## I79_016750 (Elongation factor 1-gamma), Cricetulus griseus

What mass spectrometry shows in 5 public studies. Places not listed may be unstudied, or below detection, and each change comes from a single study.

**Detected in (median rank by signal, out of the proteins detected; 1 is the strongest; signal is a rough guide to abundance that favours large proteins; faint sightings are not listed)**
- CHO-K1 cells; rank 73 of 4400 (3 studies, 60 to 140)
- CHO-K1GS cells; rank 200 of 4700 (1 study)

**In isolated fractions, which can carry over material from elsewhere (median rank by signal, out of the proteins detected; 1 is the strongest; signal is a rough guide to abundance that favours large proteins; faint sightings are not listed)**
- CHO cells, subcellular fractions pooled; rank 160 of 4600 (1 study)
- CHO cells, culture medium; rank 110 of 1400 (1 study)